Mitochondrial proteome of brown adipose tissue from young mice treated with a β3-adrenergic agonist (1 to 275 of 1101)

Mitochondria were isolated from the brown fat of 10-week-old mice given the selective β3-adrenergic receptor agonist CL316,243 (1 mg/kg) for five days. The mice were housed at 30 °C, close to thermoneutrality, so the drug rather than cold was the main stimulus for thermogenesis. β3-adrenergic signalling in brown adipocytes drives lipolysis and heat production through uncoupling protein 1 (UCP1), which lets protons leak across the inner mitochondrial membrane without making ATP.

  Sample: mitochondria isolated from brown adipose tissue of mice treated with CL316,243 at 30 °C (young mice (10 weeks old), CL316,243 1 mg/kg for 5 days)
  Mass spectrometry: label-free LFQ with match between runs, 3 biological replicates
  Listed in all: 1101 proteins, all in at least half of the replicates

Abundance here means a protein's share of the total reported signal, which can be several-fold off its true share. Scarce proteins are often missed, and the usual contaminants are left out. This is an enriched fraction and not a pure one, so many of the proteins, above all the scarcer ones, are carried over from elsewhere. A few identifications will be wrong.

  Aco2 Aconitate hydratase, mitochondrial — 8%
  Hadha Trifunctional enzyme subunit alpha, mitochondrial — 5.9%
  Acaa2 3-ketoacyl-CoA thiolase, mitochondrial — 4.8%
  Etfa Electron transfer flavoprotein subunit alpha, mitochondrial — 3.1%
  Acadvl Very long-chain specific acyl-CoA dehydrogenase, mitochondrial — 2.9%
  Acadl Long-chain specific acyl-CoA dehydrogenase, mitochondrial — 2.4%
  Mdh2 Malate dehydrogenase, mitochondrial — 2.4%
  Hadhb Trifunctional enzyme subunit beta, mitochondrial — 2.3%
  Ogdh 2-oxoglutarate dehydrogenase complex component E1 — 2.3%
  Cs Citrate synthase, mitochondrial — 1.9%
  Gpd2 Glycerol-3-phosphate dehydrogenase, mitochondrial — 1.8%
  Acadm Medium-chain specific acyl-CoA dehydrogenase, mitochondrial — 1.6%
  Hadh Hydroxyacyl-coenzyme A dehydrogenase, mitochondrial — 1.6%
  Idh3a Isocitrate dehydrogenase [NAD] subunit alpha, mitochondrial — 1.5%
  Ucp1 Mitochondrial brown fat uncoupling protein 1 — 1.4%
  Uqcrc2 Cytochrome b-c1 complex subunit 2, mitochondrial — 1.3%
  Uqcrc1 Cytochrome b-c1 complex subunit 1, mitochondrial — 1.3%
  Sdha Succinate dehydrogenase [ubiquinone] flavoprotein subunit, mitochondrial — 1.2%
  Hspd1 60 kDa heat shock protein, mitochondrial — 1.2%
  Etfb Electron transfer flavoprotein subunit beta — 1.1%
  Acat1 Acetyl-CoA acetyltransferase, mitochondrial — 1%
  Cox5a Cytochrome c oxidase subunit 5A, mitochondrial — 1%
  Atp5f1b ATP synthase F(1) complex catalytic subunit beta, mitochondrial — 0.93%
  Acsl1 Long-chain-fatty-acid--CoA ligase 1 — 0.88%
  Dld Dihydrolipoyl dehydrogenase, mitochondrial — 0.86%
  Mtco2 Cytochrome c oxidase subunit 2 — 0.83%
  Pc Pyruvate carboxylase, mitochondrial — 0.82%
  Cycs Cytochrome c, somatic — 0.81%
  Echs1 Enoyl-CoA hydratase, mitochondrial — 0.79%
  Pdha1 Pyruvate dehydrogenase E1 component subunit alpha, somatic form, mitochondrial — 0.79%
  Ndufs1 NADH-ubiquinone oxidoreductase 75 kDa subunit, mitochondrial — 0.78%
  Fh Fumarate hydratase, mitochondrial — 0.77%
  Acads Short-chain specific acyl-CoA dehydrogenase, mitochondrial — 0.77%
  Atp5f1a ATP synthase F(1) complex subunit alpha, mitochondrial — 0.74%
  Hspa9 Stress-70 protein, mitochondrial — 0.74%
  Cpt2 Carnitine O-palmitoyltransferase 2, mitochondrial — 0.71%
  Pdhb Pyruvate dehydrogenase E1 component subunit beta, mitochondrial — 0.7%
  Decr1 2,4-dienoyl-CoA reductase [(3E)-enoyl-CoA-producing], mitochondrial — 0.68%
  Cyc1 Cytochrome c1, heme protein, mitochondrial — 0.68%
  Sucla2 Succinate--CoA ligase [ADP-forming] subunit beta, mitochondrial — 0.67%
  Cox4i1 Cytochrome c oxidase subunit 4 isoform 1, mitochondrial — 0.66%
  Eci1 Enoyl-CoA delta isomerase 1, mitochondrial — 0.63%
  Etfdh Electron transfer flavoprotein-ubiquinone oxidoreductase, mitochondrial — 0.53%
  Dlat Dihydrolipoyllysine-residue acetyltransferase component of pyruvate dehydrogenase complex, mitochondrial — 0.52%
  Immt MICOS complex subunit Mic60 — 0.52%
  Uqcrfs1 Cytochrome b-c1 complex subunit Rieske, mitochondrial — 0.52%
  Idh2 Isocitrate dehydrogenase [NADP], mitochondrial — 0.49%
  Cox6a1 Cytochrome c oxidase subunit 6A1, mitochondrial — 0.49%
  Aldh6a1 Methylmalonate-semialdehyde/malonate-semialdehyde dehydrogenase [acylating], mitochondrial — 0.48%
  Ndufa9 NADH dehydrogenase [ubiquinone] 1 alpha subcomplex subunit 9, mitochondrial — 0.47%
  Cox7a1 Cytochrome c oxidase subunit 7A1, mitochondrial — 0.43%
  Ndufv1 NADH dehydrogenase [ubiquinone] flavoprotein 1, mitochondrial — 0.43%
  Phb1 Prohibitin 1 — 0.42%
  Ndufa10 NADH dehydrogenase [ubiquinone] 1 alpha subcomplex subunit 10, mitochondrial — 0.38%
  Idh3g Isocitrate dehydrogenase [NAD] subunit gamma 1, mitochondrial — 0.38%
  Aldh2 Aldehyde dehydrogenase, mitochondrial — 0.36%
  Slc25a4 ADP/ATP translocase 1 — 0.36%
  Pcca Propionyl-CoA carboxylase alpha chain, mitochondrial — 0.35%
  Cpt1b Carnitine O-palmitoyltransferase 1, muscle isoform — 0.35%
  Ndufa4 Cytochrome c oxidase subunit NDUFA4 — 0.35%
  Uqcrb Cytochrome b-c1 complex subunit 7 — 0.32%
  Dlst Dihydrolipoyllysine-residue succinyltransferase component of 2-oxoglutarate dehydrogenase complex, mitochondrial — 0.32%
  Sdhb Succinate dehydrogenase [ubiquinone] iron-sulfur subunit, mitochondrial — 0.3%
  Ndufs2 NADH dehydrogenase [ubiquinone] iron-sulfur protein 2, mitochondrial — 0.3%
  Tufm Elongation factor Tu, mitochondrial — 0.29%
  Phb2 Prohibitin-2 — 0.28%
  Ces1d Carboxylesterase 1D — 0.28%
  Pccb Propionyl-CoA carboxylase beta chain, mitochondrial — 0.27%
  Crat Carnitine O-acetyltransferase — 0.27%
  Letm1 Mitochondrial proton/calcium exchanger protein — 0.27%
  Gapdh Glyceraldehyde-3-phosphate dehydrogenase — 0.26%
  Ndufs3 NADH dehydrogenase [ubiquinone] iron-sulfur protein 3, mitochondrial — 0.24%
  Acot2/Acot1 Acyl-coenzyme A thioesterase 2, mitochondrial — 0.24%
  Prdx5 Peroxiredoxin-5, mitochondrial — 0.24%
  Vdac1 Non-selective voltage-gated ion channel VDAC1 — 0.24%
  Cox6b1 Cytochrome c oxidase subunit 6B1 — 0.23%
  Suclg1 Succinate--CoA ligase [ADP/GDP-forming] subunit alpha, mitochondrial — 0.23%
  Hibch 3-hydroxyisobutyryl-CoA hydrolase, mitochondrial — 0.22%
  Gatd3 Glutamine amidotransferase-like class 1 domain-containing protein 3, mitochondrial — 0.22%
  Mccc1 Methylcrotonoyl-CoA carboxylase subunit alpha, mitochondrial — 0.21%
  Ndufa8 NADH dehydrogenase [ubiquinone] 1 alpha subcomplex subunit 8 — 0.21%
  Ech1 Delta(3,5)-Delta(2,4)-dienoyl-CoA isomerase, mitochondrial — 0.2%
  Slc25a20 Mitochondrial carnitine/acylcarnitine carrier protein — 0.2%
  Cd36 Platelet glycoprotein 4 — 0.19%
  Uqcrq Cytochrome b-c1 complex subunit 8 — 0.19%
  Slc25a5 ADP/ATP translocase 2 — 0.19%
  Aifm1 Apoptosis-inducing factor 1, mitochondrial — 0.19%
  Coq8a Atypical kinase COQ8A, mitochondrial — 0.19%
  Ndufv2 NADH dehydrogenase [ubiquinone] flavoprotein 2, mitochondrial — 0.19%
  Vwa8 von Willebrand factor A domain-containing protein 8 — 0.18%
  Aoc3 Amine oxidase [copper-containing] 3 — 0.18%
  Cox5b Cytochrome c oxidase subunit 5B, mitochondrial — 0.17%
  Mecr Enoyl-[acyl-carrier-protein] reductase, mitochondrial — 0.17%
  Uqcrh Cytochrome b-c1 complex subunit 6, mitochondrial — 0.17%
  Lonp1 Lon protease homolog, mitochondrial — 0.17%
  Hspe1 10 kDa heat shock protein, mitochondrial — 0.16%
  H2aj/Hist1h2ap/Hist1h2ao/… Histone H2A.J — 0.16%
  Oxsm 3-oxoacyl-[acyl-carrier-protein] synthase, mitochondrial — 0.16%
  Ndufa13 NADH dehydrogenase [ubiquinone] 1 alpha subcomplex subunit 13 — 0.15%
  Ndufb4 NADH dehydrogenase [ubiquinone] 1 beta subcomplex subunit 4 — 0.15%
  Lrpprc Leucine-rich PPR motif-containing protein, mitochondrial — 0.15%
  Cat Catalase — 0.15%
  Letmd1 LETM1 domain-containing protein 1 — 0.15%
  Clybl Citramalyl-CoA lyase, mitochondrial — 0.15%
  Ctsd Cathepsin D — 0.15%
  Prdx3 Thioredoxin-dependent peroxide reductase, mitochondrial — 0.15%
  Cox6c Cytochrome c oxidase subunit 6C — 0.14%
  Vdac2 Non-selective voltage-gated ion channel VDAC2 — 0.14%
  Sptan1 Spectrin alpha chain, non-erythrocytic 1 — 0.14%
  Glud1 Glutamate dehydrogenase 1, mitochondrial — 0.14%
  Ndufb10 NADH dehydrogenase [ubiquinone] 1 beta subcomplex subunit 10 — 0.14%
  Opa1 Dynamin-like GTPase OPA1, mitochondrial — 0.14%
  Dbt Lipoamide acyltransferase component of branched-chain alpha-keto acid dehydrogenase complex, mitochondrial — 0.14%
  Trap1 Heat shock protein 75 kDa, mitochondrial — 0.14%
  Hibadh 3-hydroxyisobutyrate dehydrogenase, mitochondrial — 0.13%
  Fasn Fatty acid synthase — 0.13%
  Cavin1 Caveolae-associated protein 1 — 0.12%
  Ndufs6 NADH dehydrogenase [ubiquinone] iron-sulfur protein 6, mitochondrial — 0.12%
  Ctsb Cathepsin B — 0.12%
  Hsdl2 Hydroxysteroid dehydrogenase-like protein 2 — 0.12%
  Ehd2 EH domain-containing protein 2 — 0.12%
  Atp5pd ATP synthase peripheral stalk subunit d, mitochondrial — 0.12%
  Ak3 GTP:AMP phosphotransferase AK3, mitochondrial — 0.12%
  Fabp4 Fatty acid-binding protein, adipocyte — 0.11%
  Hsd17b10 3-hydroxyacyl-CoA dehydrogenase type-2 — 0.11%
  Mtch2 Mitochondrial carrier homolog 2 — 0.11%
  Cox8b Cytochrome c oxidase subunit 8B, mitochondrial — 0.11%
  Alb Albumin — 0.11%
  Aldoa Fructose-bisphosphate aldolase A — 0.11%
  Cox7a2 Cytochrome c oxidase subunit 7A2, mitochondrial — 0.11%
  Mccc2 Methylcrotonoyl-CoA carboxylase beta chain, mitochondrial — 0.11%
  Sptbn1 Spectrin beta chain, non-erythrocytic 1 — 0.11%
  Ndufa5 NADH dehydrogenase [ubiquinone] 1 alpha subcomplex subunit 5 — 0.1%
  Hba Hemoglobin subunit alpha — 0.1%
  H2bc4/H2bc18/H2bc9/… Histone H2B type 1-C/E/G — 0.1%
  Acox1 Peroxisomal acyl-coenzyme A oxidase 1 — 0.1%
  Ephx2 Bifunctional epoxide hydrolase 2 — 0.097%
  Kgd4 Alpha-ketoglutarate dehydrogenase component 4 — 0.095%
  Ndufb8 NADH dehydrogenase [ubiquinone] 1 beta subcomplex subunit 8, mitochondrial — 0.095%
  Ndufc2 NADH dehydrogenase [ubiquinone] 1 subunit C2 — 0.094%
  Slc25a42 Mitochondrial coenzyme A transporter SLC25A42 — 0.093%
  Slc25a1 Tricarboxylate transport protein, mitochondrial — 0.093%
  Ndufb9 NADH dehydrogenase [ubiquinone] 1 beta subcomplex subunit 9 — 0.093%
  Uqcr10 Cytochrome b-c1 complex subunit 9 — 0.092%
  Oxct1 Succinyl-CoA:3-ketoacid coenzyme A transferase 1, mitochondrial — 0.09%
  Samm50 Sorting and assembly machinery component 50 homolog — 0.088%
  Grpel1 GrpE protein homolog 1, mitochondrial — 0.087%
  Hsd17b4 Peroxisomal multifunctional enzyme type 2 — 0.087%
  Mmut Methylmalonyl-CoA mutase, mitochondrial — 0.085%
  Ndufb5 NADH dehydrogenase [ubiquinone] 1 beta subcomplex subunit 5, mitochondrial — 0.085%
  Ivd Isovaleryl-CoA dehydrogenase, mitochondrial — 0.084%
  Scp2 Sterol carrier protein 2 — 0.079%
  Ndufa6 NADH dehydrogenase [ubiquinone] 1 alpha subcomplex subunit 6 — 0.078%
  Sod2 Superoxide dismutase [Mn], mitochondrial — 0.077%
  Ndufs5 NADH dehydrogenase [ubiquinone] iron-sulfur protein 5 — 0.076%
  Ndufa12 NADH dehydrogenase [ubiquinone] 1 alpha subcomplex subunit 12 — 0.076%
  Pkm Pyruvate kinase PKM — 0.074%
  Acad9 Complex I assembly factor ACAD9, mitochondrial — 0.073%
  Ak2 Adenylate kinase 2, mitochondrial — 0.073%
  C1qbp Complement component 1 Q subcomponent-binding protein, mitochondrial — 0.073%
  H4c1 Histone H4 — 0.073%
  Hbb-b1/Hbb-b2 Hemoglobin subunit beta-1 — 0.072%
  Mpc2 Mitochondrial pyruvate carrier 2 — 0.071%
  Atp5po ATP synthase peripheral stalk subunit OSCP, mitochondrial — 0.07%
  Hspa5 Endoplasmic reticulum chaperone BiP — 0.07%
  Auh Methylglutaconyl-CoA hydratase, mitochondrial — 0.07%
  Slc25a3 Solute carrier family 25 member 3 — 0.07%
  Ndufa2 NADH dehydrogenase [ubiquinone] 1 alpha subcomplex subunit 2 — 0.069%
  Slc25a11 Mitochondrial 2-oxoglutarate/malate carrier protein — 0.069%
  Eef1a1 Elongation factor 1-alpha 1 — 0.067%
  Pdhx Pyruvate dehydrogenase protein X component, mitochondrial — 0.067%
  Acadsb Short/branched chain specific acyl-CoA dehydrogenase, mitochondrial — 0.067%
  Plin1 Perilipin-1 — 0.067%
  Acad10 Acyl-CoA dehydrogenase family member 10 — 0.065%
  Iars2 Isoleucine--tRNA ligase, mitochondrial — 0.061%
  Atp5f1c ATP synthase F(1) complex subunit gamma, mitochondrial — 0.061%
  Aldh4a1 Delta-1-pyrroline-5-carboxylate dehydrogenase, mitochondrial — 0.06%
  Ndufs4 NADH dehydrogenase [ubiquinone] iron-sulfur protein 4, mitochondrial — 0.06%
  Ndufab1 Acyl carrier protein, mitochondrial — 0.059%
  Mtx2 Metaxin-2 — 0.059%
  Acsf2 Medium-chain acyl-CoA ligase ACSF2, mitochondrial — 0.057%
  Mtnd5 NADH-ubiquinone oxidoreductase chain 5 — 0.057%
  Vim Vimentin — 0.056%
  Timm44 Mitochondrial import inner membrane translocase subunit TIM44 — 0.056%
  Ndufs7 NADH dehydrogenase [ubiquinone] iron-sulfur protein 7, mitochondrial — 0.056%
  Vdac3 Non-selective voltage-gated ion channel VDAC3 — 0.056%
  Pdk4 [Pyruvate dehydrogenase (acetyl-transferring)] kinase isozyme 4, mitochondrial — 0.056%
  Ndufs8 NADH dehydrogenase [ubiquinone] iron-sulfur protein 8, mitochondrial — 0.055%
  Chchd3 MICOS complex subunit Mic19 — 0.055%
  Adhfe1 Hydroxyacid-oxoacid transhydrogenase, mitochondrial — 0.053%
  Cisd1 CDGSH iron-sulfur domain-containing protein 1 — 0.052%
  Mtnd4 NADH-ubiquinone oxidoreductase chain 4 — 0.051%
  Acot13 Acyl-coenzyme A thioesterase 13 — 0.051%
  Suclg2 Succinate--CoA ligase [GDP-forming] subunit beta, mitochondrial — 0.05%
  Serpinh1 Serpin H1 — 0.05%
  Coq9 Ubiquinone biosynthesis protein COQ9, mitochondrial — 0.05%
  Atp5pf ATP synthase peripheral stalk subunit F6, mitochondrial — 0.049%
  Maob Amine oxidase [flavin-containing] B — 0.048%
  Afg3l2 Mitochondrial inner membrane m-AAA protease component AFG3L2 — 0.047%
  Lap3 Cytosol aminopeptidase — 0.046%
  Slc4a1 Band 3 anion transport protein — 0.046%
  Gpd1 Glycerol-3-phosphate dehydrogenase [NAD(+)], cytoplasmic — 0.045%
  Pdk2 [Pyruvate dehydrogenase (acetyl-transferring)] kinase isozyme 2, mitochondrial — 0.045%
  Ptgr3 Prostaglandin reductase-3 — 0.045%
  Slc25a35 Solute carrier family 25 member 35 — 0.044%
  Hspa8 Heat shock cognate 71 kDa protein — 0.044%
  Acsf3 Malonate--CoA ligase ACSF3, mitochondrial — 0.044%
  Acaa1b 3-ketoacyl-CoA thiolase B, peroxisomal — 0.043%
  Acss1 Acetyl-coenzyme A synthetase 2-like, mitochondrial — 0.043%
  Ptges2 Prostaglandin E synthase 2 — 0.043%
  Eci2 Enoyl-CoA delta isomerase 2 — 0.042%
  Ndufb2 NADH dehydrogenase [ubiquinone] 1 beta subcomplex subunit 2, mitochondrial — 0.042%
  Atp5pb ATP synthase peripheral stalk subunit b, mitochondrial — 0.042%
  Myo1c Unconventional myosin-Ic — 0.041%
  Calm3/Calm2/Calm1 Calmodulin-3 — 0.041%
  Eno1 Alpha-enolase — 0.041%
  Ca3 Carbonic anhydrase 3 — 0.041%
  Isoc2a Isochorismatase domain-containing protein 2A — 0.04%
  Cox7c Cytochrome c oxidase subunit 7C, mitochondrial — 0.04%
  Dhrs4 Dehydrogenase/reductase SDR family member 4 — 0.04%
  Apool MICOS complex subunit Mic27 — 0.04%
  Hk2 Hexokinase-2 — 0.04%
  Abcd3 ATP-binding cassette sub-family D member 3 — 0.04%
  Rmdn3 Regulator of microtubule dynamics protein 3 — 0.039%
  Bphl Serine hydrolase BPHL — 0.039%
  Micos13 MICOS complex subunit MIC13 — 0.039%
  Fahd2a Oxaloacetate tautomerase Fahd2a, mitochondrial — 0.039%
  Bsg Basigin — 0.039%
  Coq6 Ubiquinone biosynthesis monooxygenase COQ6, mitochondrial — 0.038%
  Atad3a ATPase family AAA domain-containing protein 3A — 0.038%
  Bckdha 2-oxoisovalerate dehydrogenase subunit alpha, mitochondrial — 0.037%
  Bckdhb 2-oxoisovalerate dehydrogenase subunit beta, mitochondrial — 0.036%
  Tmem143 Transmembrane protein 143 — 0.036%
  Abhd11 sn-1-specific diacylglycerol lipase ABHD11 — 0.036%
  Tfb2m Dimethyladenosine transferase 2, mitochondrial — 0.036%
  Ndufa11 NADH dehydrogenase [ubiquinone] 1 alpha subcomplex subunit 11 — 0.036%
  Apoo MICOS complex subunit Mic26 — 0.035%
  Ndufv3 NADH dehydrogenase [ubiquinone] flavoprotein 3, mitochondrial — 0.035%
  Cyb5b Cytochrome b5 type B — 0.035%
  Hint2 Adenosine 5'-monophosphoramidase HINT2 — 0.034%
  Cbr4 3-oxoacyl-[acyl-carrier-protein] reductase — 0.034%
  Ppa2 Inorganic pyrophosphatase 2, mitochondrial — 0.034%
  Atp1a2 Sodium/potassium-transporting ATPase subunit alpha-2 — 0.034%
  Anxa2 Annexin A2 — 0.034%
  Gfm1 Elongation factor G, mitochondrial — 0.034%
  Hsd17b8 (3R)-3-hydroxyacyl-CoA dehydrogenase — 0.034%
  Lipe Hormone-sensitive lipase — 0.033%
  Pdia3 Protein disulfide-isomerase A3 — 0.033%
  Bcat2 Branched-chain-amino-acid aminotransferase, mitochondrial — 0.032%
  Mrpl12 Large ribosomal subunit protein bL12m — 0.032%
  Sfxn1 Sideroflexin-1 — 0.032%
  Pmpca Mitochondrial-processing peptidase subunit alpha — 0.032%
  Sdhc Succinate dehydrogenase cytochrome b560 subunit, mitochondrial — 0.032%
  Spta1 Spectrin alpha chain, erythrocytic 1 — 0.03%
  Ndufb1 NADH dehydrogenase [ubiquinone] 1 beta subcomplex subunit 1 — 0.03%
  Timm50 Mitochondrial import inner membrane translocase subunit TIM50 — 0.029%
  Ndufb3 NADH dehydrogenase [ubiquinone] 1 beta subcomplex subunit 3 — 0.029%
  Ndufa3 NADH dehydrogenase [ubiquinone] 1 alpha subcomplex subunit 3 — 0.029%
  Gstk1 Glutathione S-transferase kappa 1 — 0.028%
  Chdh Choline dehydrogenase, mitochondrial — 0.028%
  Got2 Aspartate aminotransferase, mitochondrial — 0.028%
  Cyb5a Cytochrome b5 — 0.028%
  Ndufa7 NADH dehydrogenase [ubiquinone] 1 alpha subcomplex subunit 7 — 0.028%
  Ehhadh Peroxisomal bifunctional enzyme — 0.028%
  Coq3 Ubiquinone biosynthesis O-methyltransferase, mitochondrial — 0.027%
  Cyb5r3 NADH-cytochrome b5 reductase 3 — 0.027%
  Anxa5 Annexin A5 — 0.027%
  Acot9 Acyl-coenzyme A thioesterase 9, mitochondrial — 0.027%
  Hsp90b1 Endoplasmin — 0.027%
  Coq7 NADPH-dependent 3-demethoxyubiquinone 3-hydroxylase, mitochondrial — 0.026%
  Coq5 2-methoxy-6-polyprenyl-1,4-benzoquinol methylase, mitochondrial — 0.026%
  Dnaja3 DnaJ homolog subfamily A member 3, mitochondrial — 0.026%
  Gcdh Glutaryl-CoA dehydrogenase, mitochondrial — 0.026%
  Anxa6 Annexin A6 — 0.026%
  Acad8 Isobutyryl-CoA dehydrogenase, mitochondrial — 0.026%

The most abundant proteins are enzymes of fatty-acid β-oxidation (the trifunctional enzyme Hadha/Hadhb, Acaa2, and long- and very-long-chain acyl-CoA dehydrogenases) and of the TCA cycle (Aco2, Mdh2, Ogdh, Cs), which fits mitochondria burning fatty acids for heat. Ucp1 ranks among the top fifteen, and the glycerol-3-phosphate dehydrogenase Gpd2 is also prominent, a typical feature of brown fat mitochondria. Values are each protein's share of the total measured intensity, so they show relative, not absolute, abundance. Because this is an organelle preparation, the few cytosolic or vesicle proteins present at low levels most likely reflect carry-over during isolation.